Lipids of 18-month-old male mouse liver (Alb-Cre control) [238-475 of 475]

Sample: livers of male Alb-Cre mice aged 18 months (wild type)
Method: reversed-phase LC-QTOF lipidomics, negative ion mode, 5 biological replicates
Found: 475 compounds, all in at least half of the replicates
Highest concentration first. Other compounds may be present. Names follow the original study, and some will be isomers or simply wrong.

PG 20:3_22:6
FAHFA 22:6_22:3
DMPE 14:0_16:0
Cer 18:1;O2/25:0
FAHFA 18:1_18:0
PA 16:0_18:2
PG 20:4_22:4
PG 18:1_20:3
PS 16:0_18:2
PI 16:1_18:2
Cer 18:0;O2/24:0
PE O-40:9
LPS 20:4
Cer 18:0;O2/22:0
PS 20:4_22:6
PE 18:0_22:3
PG 18:0_18:1
PI 18:0_20:2
DGGA 16:0_18:2
PG 16:1_18:1
PE O-20:0_18:2
PE O-16:0_18:2
Cer 18:0;O2/23:0
ST 29:1;O;S
PG 18:0_20:4
CL 18:2_18:2_18:2_18:3
PE 18:1_22:1
PE 19:0_22:6
PE 18:2_22:0
PS P-16:0_22:6
PG 16:1_22:6
PI 20:0_20:3
PG 16:0_20:4
PI 18:1_20:3;O
PA 16:0_20:4
PI 19:1_20:4
PE 18:2_20:0
CL 16:1_18:1_16:1_18:2
PE 18:0_24:4
PE 15:0_20:4
PI 38:2
PI 18:0_20:5
LPE 16:1
PE 15:0_22:6
Cer 18:0;O3/24:1
OxPE 16:0_22:6
PS 16:0_20:5
DMPE 18:0_18:1
Cer 18:0;O3/22:0
LPI 18:2
PE 17:0_18:1
PE 18:0_18:0
PG 22:4_22:6
PS P-16:0_20:4
PI 19:0_20:3
PE 20:4_22:0
HexCer 18:1;O2/20:0
Cer 18:0;O2/22:1
PG 18:1_20:2
LPG 22:4
LPE 20:3
Cer 18:1;O2/18:0
ST 28:2;O;S
PE 40:4
PE 14:0_22:6
PI 15:1_20:1
LPS 22:6
LPE 20:1
Cer 18:2;O2/22:1
PS 38:1
PA 16:0_22:6
HexCer 18:1;O2/22:1
PE 19:1_22:6
MLCL 18:2_18:2_18:2
LPA 16:0
PG 18:1_20:1
PG 16:1_18:2
CL 18:1_18:2_18:2_20:3
DGGA 16:1_22:6
PE O-18:0_20:1
Cer 18:0;O3/24:0
PA 18:1_18:1
PS 38:7
PG 16:0_16:1
FAHFA 22:5_22:3
MLCL 18:2_18:2_18:1
PI 17:0_20:3
Cer 18:0;O2/20:0
Cer 18:2;O2/21:0
PG 20:1_22:6
PG 22:5_22:5
PE 19:0_20:3
HexCer 18:1;O2/21:0
PA 18:0_20:4
PE 18:2_19:1
PS P-18:0_22:5
PG 18:3_22:6
PE 18:1_19:0
SL 16:0;O_16:0;O
Cer 18:2;O2/20:0
PI 20:4_20:4
PA 16:1_20:4
Cer 18:0;O2/16:0
Cer 18:1;O2/19:0
Cer 18:0;O2/24:2
DGGA 16:1_18:2
PE 18:1_22:0
LPS 16:0
Cer 18:2;O2/24:2
LPE O-20:0
Cer 18:0;O2/21:0
DGGA 16:0_18:1
DMPE 18:0_22:6
PA 16:1_18:2
PG 38:5
OxPI 18:0_20:4
PG 18:2_18:3
LPI 17:0
PE 18:2_22:1
DGGA 18:1_18:2
LPI 19:0
LPE 17:0
PG 22:4_22:4
LPI 20:0
DGGA 16:0_20:4
CerP 40:1;O2
PE 17:1_18:2
PE P-16:0_16:0
PI 18:2_19:0
PG 20:3_22:4
PE O-20:0_16:0
LPE 20:0
Cer 18:2;O2/25:0
CL 70:3
PG 20:5_22:6
PE 16:0_17:1
PE O-18:0_16:0
CerP 42:2;O2
Cer 18:1;O2/15:0
HexCer 18:1;O2/24:2
LNAPE 20:4_16:0
PA 16:0_16:1
HexCer 18:0;O2/23:0
PI 18:3_20:4
HexCer 18:1;O2/16:0
LPS 18:1
PE 42:5
LPI 22:4
PA 14:0_18:2
HexCer 18:0;O2/22:0
DLCL 18:2_18:2
Cer 18:1;O2/26:0
Cer 18:1;O2/26:1
DGGA 16:0_16:1
Cer 18:0;O2/19:0
PG 18:2_20:0
CL 16:1_16:1_16:1_18:2
Cer 18:0;O2/18:0
PE 18:2_20:1
Cer 18:0;O3/23:0
Cer 34:2;O2
PI 20:0_22:6
Cer 18:0;O3/16:0
PE 18:1_24:0
OxPI 38:4
PG 17:0_18:2
LPE 22:3
PG 17:1_22:6
PG 17:1_18:1
HexCer 16:0;O2/26:0;O
LPE 20:2
HexCer 16:0;O2/26:1;O
PG 16:0_18:0
PG 18:1_22:3
PI 18:1_20:3
DGGA 18:1_22:6
HBMP 16:0_18:1_18:2
Cer 18:2;O2/26:1
GM3 34:1;2O
DGGA 18:2_18:3
Cer 18:0;O3/20:0
Cer 18:1;O2/26:2
Cer 60:0;O3
Cer 58:0;O3
Cer 18:1;O2/17:0
PG 16:0_17:1
HexCer 18:0;O2/25:0
Cer 18:0;O2/25:0
HexCer 18:0;O2/24:1
Cer 42:1;O2
HexCer 18:1;O2/25:0 or HexCer 43:1;O2
Cer 58:1;O3
Cer 42:2;O2
HexCer 18:0;O3/23:0;O
BMP 16:0_18:2_18:2
PG 18:0_22:6
HexCer 18:0;O2/24:0
Cer 36:2;O2
PG 16:0_16:0
Cer 18:0;O3/24:2
Cer 42:0;O3
PG 16:1_18:3
Cer 18:0;O2/20:1
PG 17:1_18:2
Cer 40:0;O3
HBMP 16:0_18:1_22:6
PG 16:1_16:1
HBMP 52:1
HexCer 18:0;O2/20:0
PG 18:1_18:1
Cer 18:0;O2/15:0
HBMP 62:12
HexCer 18:0;O2/22:1
Cer 18:0;O2/26:1
PG 16:1_20:4
HexCer 18:1;O2/19:0
Cer 44:2;O3
HexCer 18:0;O2/24:2
HexCer 18:1;O2/18:0
HexCer 18:1;O2/26:1
Cer 18:0;O3/18:0
HBMP 18:1_22:6_22:6
HBMP 60:12
Cer 44:1;O2
HexCer 18:0;O2/14:0
Cer 18:2;O2/19:0
Cer 18:0;O2/18:1
Cer 34:1;O2
Cer 38:3;O2
Cer 18:0;O2/17:0
Cer 18:2;O2/18:1 or Cer 18:1;O2/18:2
HexCer 18:0;O2/26:0
Cer 18:0;O2/16:1
HexCer 18:1;O2/17:0
HexCer 18:0;O2/18:0
HexCer 18:0;O2/26:1
Cer 18:2;O2/17:0
HexCer 18:0;O2/19:0